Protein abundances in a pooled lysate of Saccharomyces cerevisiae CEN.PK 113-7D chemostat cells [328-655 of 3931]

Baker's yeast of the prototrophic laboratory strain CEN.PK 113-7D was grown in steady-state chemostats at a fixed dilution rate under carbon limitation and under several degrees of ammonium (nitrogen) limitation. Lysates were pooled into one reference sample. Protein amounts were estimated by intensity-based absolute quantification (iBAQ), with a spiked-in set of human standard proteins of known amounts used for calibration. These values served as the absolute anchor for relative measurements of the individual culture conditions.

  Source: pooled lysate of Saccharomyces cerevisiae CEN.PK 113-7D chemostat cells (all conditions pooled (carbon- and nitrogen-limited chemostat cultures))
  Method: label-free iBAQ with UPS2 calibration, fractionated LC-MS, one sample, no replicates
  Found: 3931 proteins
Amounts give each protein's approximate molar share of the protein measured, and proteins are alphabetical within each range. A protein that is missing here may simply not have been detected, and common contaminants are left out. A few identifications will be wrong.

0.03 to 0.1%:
gene,protein id,description
ADK1,P07170,Adenylate kinase
ALA1,P40825,"Alanine--tRNA ligase, mitochondrial"
ARA1,P38115,D-arabinose dehydrogenase [NAD(P)+] heavy chain
ARG7,Q04728,"Arginine biosynthesis bifunctional protein ArgJ, mitochondrial"
BNA6,P43619,Nicotinate-nucleotide pyrophosphorylase [carboxylating]
CAM1,P29547,Elongation factor 1-gamma 1
CIS3,P47001,Cell wall mannoprotein CIS3
COX2,P00410,Cytochrome c oxidase subunit 2
EGD2,P38879,Nascent polypeptide-associated complex subunit alpha
ERG28,P40030,Ergosterol biosynthetic protein 28
ERV14,P53173,ER-derived vesicles protein ERV14
FCY2,P17064,Purine-cytosine permease FCY2
FPR1,P20081,FK506-binding protein 1
GAS1,P22146,"1,3-beta-glucanosyltransferase GAS1"
HCR1,Q05775,Eukaryotic translation initiation factor 3 subunit J
HOM6,P31116,Homoserine dehydrogenase
HPA3,P39979,D-amino-acid N-acetyltransferase HPA3
HXT3,P32466,Low-affinity glucose transporter HXT3
IDP2,P41939,Isocitrate dehydrogenase [NADP] cytoplasmic
IMD3,P50095,Inosine-5'-monophosphate dehydrogenase 3
KAP123,P40069,Importin subunit beta-4
KRS1,P15180,"Lysine--tRNA ligase, cytoplasmic"
LEU9,Q12166,"2-isopropylmalate synthase 2, mitochondrial"
MET3,P08536,Sulfate adenylyltransferase
NEW1,Q08972,[NU+] prion formation protein 1
NHP6B,P11633,Non-histone chromosomal protein 6B
PRE5,P40302,Proteasome subunit alpha type-6
PRE7,P23724,Proteasome subunit beta type-6
PYC1,P11154,Pyruvate carboxylase 1
PYC2,P32327,Pyruvate carboxylase 2
RIM1,P32445,"Single-stranded DNA-binding protein RIM1, mitochondrial"
RPL33A,P05744,Large ribosomal subunit protein eL33A
RPL33B,P41056,Large ribosomal subunit protein eL33B
SCP160,P06105,Protein SCP160
SUI3,P09064,Eukaryotic translation initiation factor 2 subunit beta
TIM13,P53299,Mitochondrial import inner membrane translocase subunit TIM13
TY1B-JR2,P47100,Transposon Ty1-JR2 Gag-Pol polyprotein
TYS1,P36421,"Tyrosine--tRNA ligase, cytoplasmic"
VPS1,P21576,Vacuolar protein sorting-associated protein 1
YPT1,P01123,GTP-binding protein YPT1

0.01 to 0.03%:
gene,accession,description
AAH1,P53909,Adenine deaminase
ACB1,P31787,Acyl-CoA-binding protein
ACO2,P39533,"Homocitrate dehydratase, mitochondrial"
ADE2,P21264,Phosphoribosylaminoimidazole carboxylase
ADE3,P07245,"C-1-tetrahydrofolate synthase, cytoplasmic"
ADE6,P38972,Phosphoribosylformylglycinamidine synthase
ADH6,Q04894,NADP-dependent alcohol dehydrogenase 6
AHA1,Q12449,Hsp90 co-chaperone AHA1
AHP1,P38013,Peroxiredoxin AHP1
AIM41,Q12032,"Altered inheritance of mitochondria protein 41, mitochondrial"
APA1,P16550,Protein APA1
APE2,P32454,"Aminopeptidase 2, mitochondrial"
APE4,P38821,Aspartyl aminopeptidase 4
APT1,P49435,Adenine phosphoribosyltransferase 1
ARB1,P40024,ABC transporter ATP-binding protein ARB1
ARC15,P40518,Actin-related protein 2/3 complex subunit 5
ARC18,Q05933,Actin-related protein 2/3 complex subunit 3
"ARG5,6",Q01217,"Protein ARG5,6, mitochondrial"
ARO1,P08566,Pentafunctional AROM polypeptide
ARO3,P14843,"Phospho-2-dehydro-3-deoxyheptonate aldolase, phenylalanine-inhibited"
ARO7,P32178,Chorismate mutase
ARO8,P53090,Aromatic/aminoadipate aminotransferase 1
ARP2,P32381,Actin-related protein 2
ARP3,P47117,Actin-related protein 3
ARX1,Q03862,Probable metalloprotease ARX1
ATP17,Q06405,"ATP synthase subunit f, mitochondrial"
ATP3,P38077,"ATP synthase subunit gamma, mitochondrial"
AYR1,P40471,NADPH-dependent 1-acyldihydroxyacetone phosphate reductase
BAT2,P47176,"Branched-chain-amino-acid aminotransferase, cytosolic"
BFR1,P38934,Nuclear segregation protein BFR1
CAR2,P07991,Ornithine aminotransferase
CAT2,P32796,"Carnitine O-acetyltransferase, mitochondrial"
CBP6,P07253,Cytochrome B pre-mRNA-processing protein 6
CCT2,P39076,T-complex protein 1 subunit beta
CCT3,P39077,T-complex protein 1 subunit gamma
CCT7,P42943,T-complex protein 1 subunit eta
CCT8,P47079,T-complex protein 1 subunit theta
CDC28,P00546,Cyclin-dependent kinase 1
CDC33,P07260,Eukaryotic translation initiation factor 4E
CDC39,P25655,General negative regulator of transcription subunit 1
CDC60,P26637,"Leucine--tRNA ligase, cytoplasmic"
CDS1,P38221,Phosphatidate cytidylyltransferase
CHO2,P05374,Phosphatidylethanolamine N-methyltransferase
CIR1,P42940,Probable electron transfer flavoprotein subunit beta
CIT2,P08679,"Citrate synthase, peroxisomal"
CMD1,P06787,Calmodulin
COX13,P32799,"Cytochrome c oxidase subunit 13, mitochondrial"
COY1,P34237,Protein CASP
CPA1,P07258,Carbamoyl phosphate synthase arginine-specific small chain
CRC1,Q12289,Mitochondrial carnitine carrier
CTP1,P38152,Tricarboxylate transport protein
CYS3,P31373,Cystathionine gamma-lyase
DAL7,P21826,Malate synthase 2
DBP1,P24784,ATP-dependent RNA helicase DBP1
DBP2,P24783,ATP-dependent RNA helicase DBP2
DED81,P38707,"Asparagine--tRNA ligase, cytoplasmic"
DLD3,P39976,D-2-hydroxyglutarate--pyruvate transhydrogenase DLD3
DPB3,P27344,DNA polymerase epsilon subunit C
DPS1,P04802,"Aspartate--tRNA ligase, cytoplasmic"
DUG1,P43616,Cys-Gly metallodipeptidase DUG1
ELO3,P40319,Fatty acid elongase 3
EMC5,P40540,ER membrane protein complex subunit 5
EMP47,P43555,Protein EMP47
ENP1,P38333,Essential nuclear protein 1
ENT1,Q12518,Epsin-1
ERG10,P41338,Acetyl-CoA acetyltransferase
ERG11,P10614,Lanosterol 14-alpha demethylase CYP51
ERG26,P53199,"Sterol-4-alpha-carboxylate 3-dehydrogenase ERG26, decarboxylating"
ERG3,P32353,Delta(7)-sterol 5(6)-desaturase ERG3
ERV29,P53337,ER-derived vesicles protein ERV29
FAA1,P30624,Long-chain-fatty-acid--CoA ligase 1
FBP1,P09201,"Fructose-1,6-bisphosphatase"
FKS1,P38631,"1,3-beta-glucan synthase component FKS1"
FMP52,P40008,"Protein FMP52, mitochondrial"
FOL2,P51601,GTP cyclohydrolase 1
FRD1,P32614,Fumarate reductase 1
FRS2,P15625,Phenylalanine--tRNA ligase alpha subunit
FUN12,P39730,Eukaryotic translation initiation factor 5B
FUR1,P18562,Uracil phosphoribosyltransferase
GAS3,Q03655,"Probable 1,3-beta-glucanosyltransferase GAS3"
GAS5,Q08193,"1,3-beta-glucanosyltransferase GAS5"
GCD11,P32481,Eukaryotic translation initiation factor 2 subunit gamma
GCV1,P48015,"Aminomethyltransferase, mitochondrial"
GCV2,P49095,"Glycine dehydrogenase (decarboxylating), mitochondrial"
GDI1,P39958,Rab GDP-dissociation inhibitor
GLC7,P32598,Serine/threonine-protein phosphatase PP1-2
GLK1,P17709,Glucokinase-1
GLN4,P13188,Glutamine--tRNA ligase
GLT1,Q12680,Glutamate synthase [NADH]
GLY1,P37303,Low specificity L-threonine aldolase
GRE3,P38715,NADPH-dependent aldose reductase GRE3
GRS1,P38088,"Glycine--tRNA ligase 1, mitochondrial"
GRX1,P25373,Glutaredoxin-1
GSC2,P40989,"1,3-beta-glucan synthase component GSC2"
GSF2,Q04697,Glucose-signaling factor 2
GUA1,P38625,GMP synthase [glutamine-hydrolyzing]
GUK1,P15454,Guanylate kinase
GVP36,P40531,Protein GVP36
HAS1,Q03532,ATP-dependent RNA helicase HAS1
HEM15,P16622,"Ferrochelatase, mitochondrial"
HIS4,P00815,Histidine biosynthesis trifunctional protein
HIS5,P07172,Histidinol-phosphate aminotransferase
HMO1,Q03973,High mobility group protein 1
HOC1,P47124,Putative glycosyltransferase HOC1
HOM3,P10869,Aspartokinase
HSP26,P15992,Heat shock protein 26
HSP78,P33416,"Heat shock protein 78, mitochondrial"
HTS1,P07263,"Histidine--tRNA ligase, mitochondrial"
HXT1,P32465,Low-affinity glucose transporter HXT1
HXT2,P23585,High-affinity glucose transporter HXT2
HXT4,P32467,Low-affinity glucose transporter HXT4
HXT5,P38695,Probable glucose transporter HXT5
IDI1,P15496,Isopentenyl-diphosphate delta-isomerase
IDP3,P53982,Isocitrate dehydrogenase [NADP]
IFM1,P25038,"Translation initiation factor IF-2, mitochondrial"
ILS1,P09436,"Isoleucine--tRNA ligase, cytoplasmic"
ILV1,P00927,"Threonine dehydratase, mitochondrial"
ILV2,P07342,"Acetolactate synthase catalytic subunit, mitochondrial"
ILV3,P39522,"Dihydroxy-acid dehydratase, mitochondrial"
ILV6,P25605,"Acetolactate synthase small subunit, mitochondrial"
IMD2,P38697,Inosine-5'-monophosphate dehydrogenase 2
IMD4,P50094,Inosine-5'-monophosphate dehydrogenase 4
ISD11,Q6Q560,Protein ISD11
KAP95,Q06142,Importin subunit beta-1
KGD1,P20967,"2-oxoglutarate dehydrogenase, mitochondrial"
LAT1,P12695,"Dihydrolipoyllysine-residue acetyltransferase component of pyruvate dehydrogenase complex, mitochondrial"
LEU1,P07264,3-isopropylmalate dehydratase
LIA1,P47120,Deoxyhypusine hydroxylase
LSB3,P43603,LAS seventeen-binding protein 3
LSC2,P53312,"Succinate--CoA ligase [ADP-forming] subunit beta, mitochondrial"
LSM4,P40070,LSM complex subunit LSM4
LYS1,P38998,"Saccharopine dehydrogenase [NAD(+), L-lysine-forming]"
MAD2,P40958,Mitotic spindle checkpoint component MAD2
MBF1,O14467,Multiprotein-bridging factor 1
MDH3,P32419,"Malate dehydrogenase, peroxisomal"
MES1,P00958,"Methionine--tRNA ligase, cytoplasmic"
MET10,P39692,Sulfite reductase [NADPH] flavoprotein component
MET14,Q02196,Adenylyl-sulfate kinase
MIX14,Q04341,Mitochondrial intermembrane space cysteine motif-containing protein MIX14
MRP10,O75012,Small ribosomal subunit protein mS37
MRPL28,P36527,Large ribosomal subunit protein mL40
MTC1,P47018,Maintenance of telomere capping protein 1
MTD1,Q02046,Methylenetetrahydrofolate dehydrogenase [NAD(+)]
MVD1,P32377,Diphosphomevalonate decarboxylase
NCE103,P53615,Carbonic anhydrase
NDE1,P40215,"External NADH-ubiquinone oxidoreductase 1, mitochondrial"
NIP1,P32497,Eukaryotic translation initiation factor 3 subunit C
NIT3,P49954,Omega-amidase NIT3
NOP1,P15646,rRNA 2'-O-methyltransferase fibrillarin
NPC2,Q12408,Phosphatidylglycerol/phosphatidylinositol transfer protein
OAC1,P32332,Mitochondrial oxaloacetate transport protein
ODC2,Q99297,Mitochondrial 2-oxodicarboxylate carrier 2
OM45,P16547,Mitochondrial outer membrane protein OM45
OPI3,P05375,Phosphatidyl-N-methylethanolamine N-methyltransferase
OST2,P46964,Dolichyl-diphosphooligosaccharide--protein glycosyltransferase subunit OST2
OYE2,Q03558,NADPH dehydrogenase 2
PAA1,Q12447,Polyamine N-acetyltransferase 1
PAB1,P04147,"Polyadenylate-binding protein, cytoplasmic and nuclear"
PAM16,P42949,Mitochondrial import inner membrane translocase subunit TIM16
PCK1,P10963,Phosphoenolpyruvate carboxykinase (ATP)
PDB1,P32473,"Pyruvate dehydrogenase E1 component subunit beta, mitochondrial"
PDC6,P26263,Pyruvate decarboxylase isozyme 3
PET10,P36139,Protein PET10
PGM1,P33401,Phosphoglucomutase 1
PGM2,P37012,Phosphoglucomutase 2
PHB1,P40961,Prohibitin-1
PHB2,P50085,Prohibitin-2
PMI40,P29952,Mannose-6-phosphate isomerase
POL30,P15873,Proliferating cell nuclear antigen
PRB1,P09232,Cerevisin
PRE1,P22141,Proteasome subunit beta type-4
PRE6,P40303,Proteasome subunit alpha type-4
PRE9,P23638,Proteasome subunit alpha type-3
PRO3,P32263,Pyrroline-5-carboxylate reductase
PRS3,P38689,Ribose-phosphate pyrophosphokinase 3
PRX1,P34227,"Peroxiredoxin PRX1, mitochondrial"
PSA1,P41940,Mannose-1-phosphate guanyltransferase
PUF6,Q04373,Pumilio homology domain family member 6
PUP1,P25043,Proteasome subunit beta type-2
PUP2,P32379,Proteasome subunit alpha type-5
PUT2,P07275,"Delta-1-pyrroline-5-carboxylate dehydrogenase, mitochondrial"
PYP1,P53981,Polyol phosphate phosphatase PYP1
RBL2,P48606,Tubulin-specific chaperone A
RHO1,P06780,GTP-binding protein RHO1
RIB4,P50861,"6,7-dimethyl-8-ribityllumazine synthase"
RLI1,Q03195,Translation initiation factor RLI1
RLP24,Q07915,Ribosome biogenesis protein RLP24
RNA1,P11745,Ran GTPase-activating protein 1
RNQ1,P25367,[PIN+] prion protein RNQ1
RNR2,P09938,Ribonucleoside-diphosphate reductase small chain 1
RPB11,P38902,DNA-directed RNA polymerase II subunit RPB11
RPB7,P34087,DNA-directed RNA polymerase II subunit RPB7
RPG1,P38249,Eukaryotic translation initiation factor 3 subunit A
RPN10,P38886,26S proteasome regulatory subunit RPN10
RPN12,P32496,26S proteasome regulatory subunit RPN12
RPN13,O13563,26S proteasome regulatory subunit RPN13
RPN3,P40016,26S proteasome regulatory subunit RPN3
RPN6,Q12377,26S proteasome regulatory subunit RPN6
RPN7,Q06103,26S proteasome regulatory subunit RPN7
RPS21B,Q3E754,Small ribosomal subunit protein eS21B
RPT2,P40327,26S proteasome regulatory subunit 4 homolog
RPT3,P33298,26S proteasome regulatory subunit 6B homolog
RPT4,P53549,26S proteasome subunit RPT4
RVS161,P25343,Reduced viability upon starvation protein 161
SAC6,P32599,Fimbrin
SAR1,P20606,Small COPII coat GTPase SAR1
SCL1,P21243,Proteasome subunit alpha type-1
SDH3,P33421,"Succinate dehydrogenase [ubiquinone] cytochrome b subunit, mitochondrial"
SDH4,P37298,"Succinate dehydrogenase [ubiquinone] cytochrome b small subunit, mitochondrial"
SEC21,P32074,Coatomer subunit gamma
SEC23,P15303,Protein transport protein SEC23
SEC24,P40482,Protein transport protein SEC24
SEC28,P40509,Coatomer subunit epsilon
SEC4,P07560,Ras-related protein SEC4
SEC61,P32915,Protein transport protein SEC61
SER3,P40054,D-3-phosphoglycerate dehydrogenase 1
SER33,P40510,D-3-phosphoglycerate dehydrogenase 2
SES1,P07284,"Serine--tRNA ligase, cytoplasmic"
SFC1,P33303,Succinate/fumarate mitochondrial transporter
SFH5,P47008,Phosphatidylinositol transfer protein SFH5
SKP1,P52286,Suppressor of kinetochore protein 1
SNU13,P39990,13 kDa ribonucleoprotein-associated protein
SNZ3,P43545,Probable pyridoxal 5'-phosphate synthase subunit SNZ3
SOL3,P38858,6-phosphogluconolactonase 3
SRP1,Q02821,Importin subunit alpha
SRP72,P38688,Signal recognition particle subunit SRP72
SSA3,P09435,Heat shock protein SSA3
SSA4,P22202,Heat shock protein SSA4
SSE2,P32590,Heat shock protein homolog SSE2
SSH1,P38353,Sec sixty-one protein homolog
STE24,P47154,CAAX prenyl protease 1
STI1,P15705,Heat shock protein STI1
SUB2,Q07478,ATP-dependent RNA helicase SUB2
SUC2,P00724,Invertase 2
SUP45,P12385,Eukaryotic peptide chain release factor subunit 1
TCP1,P12612,T-complex protein 1 subunit alpha
TFB2,Q02939,General transcription and DNA repair factor IIH subunit TFB2
THR1,P17423,Homoserine kinase
THS1,P04801,"Threonine--tRNA ligase, cytoplasmic"
TIF11,P38912,Eukaryotic translation initiation factor 1A
TIF35,Q04067,Eukaryotic translation initiation factor 3 subunit G
TIF4631,P39935,Eukaryotic initiation factor 4F subunit p150
TIF5,P38431,Eukaryotic translation initiation factor 5
TIM17,P39515,Mitochondrial import inner membrane translocase subunit TIM17
TIM44,Q01852,Mitochondrial import inner membrane translocase subunit TIM44
TMA17,Q12513,Translation machinery-associated protein 17
TMA7,Q3E764,Translation machinery-associated protein 7
TOM40,P23644,Mitochondrial import receptor subunit TOM40
TPD3,P31383,Protein phosphatase PP2A regulatory subunit A
TRP3,P00937,Multifunctional tryptophan biosynthesis protein
TRP5,P00931,Tryptophan synthase
TRX3,P25372,"Thioredoxin-3, mitochondrial"
TSA2,Q04120,Peroxiredoxin TSA2
TUB1,P09733,Tubulin alpha-1 chain
TUB3,P09734,Tubulin alpha-3 chain
TY1B-OL,Q12273,Transposon Ty1-OL Gag-Pol polyprotein
UBA1,P22515,Ubiquitin-activating enzyme E1 1
UBC1,P21734,Ubiquitin-conjugating enzyme E2 1
UBC13,P52490,Ubiquitin-conjugating enzyme E2 13
UGP1,P32861,UTP--glucose-1-phosphate uridylyltransferase
URA1,P28272,Dihydroorotate dehydrogenase (fumarate)
URA6,P15700,Uridylate kinase
URA7,P28274,CTP synthase 1
VAC8,P39968,Vacuolar protein 8
VAS1,P07806,"Valine--tRNA ligase, mitochondrial"
VBA1,Q04301,Vacuolar basic amino acid transporter 1
VMA13,P41807,V-type proton ATPase subunit H
VMA2,P16140,V-type proton ATPase subunit B
VMA5,P31412,V-type proton ATPase subunit C
VMA6,P32366,V-type proton ATPase subunit d
VMA8,P32610,V-type proton ATPase subunit D
VPH1,P32563,"V-type proton ATPase subunit a, vacuolar isoform"
VPS21,P36017,Vacuolar protein sorting-associated protein 21
YAT1,P80235,Putative mitochondrial carnitine O-acetyltransferase
YDJ1,P25491,Mitochondrial protein import protein MAS5
YDL086W,Q07505,Putative carboxymethylenebutenolidase
YER156C,P40093,MYG1 protein YER156C
YGP1,P38616,Protein YGP1
YKL091C,P33324,CRAL-TRIO domain-containing protein YKL091C
YMC1,P32331,Mitochondrial glycine transporter YMC1
YNR021W,P53723,UPF0674 endoplasmic reticulum membrane protein YNR021W
YPR010C-A,A5Z2X5,UPF0495 protein YPR010C-A
YPT31,P38555,GTP-binding protein YPT31/YPT8
YPT6,Q99260,GTP-binding protein YPT6
ZEO1,Q08245,Protein ZEO1
ZPS1,Q12512,Protein ZPS1
ZUO1,P32527,Zuotin
ZWF1,P11412,Glucose-6-phosphate 1-dehydrogenase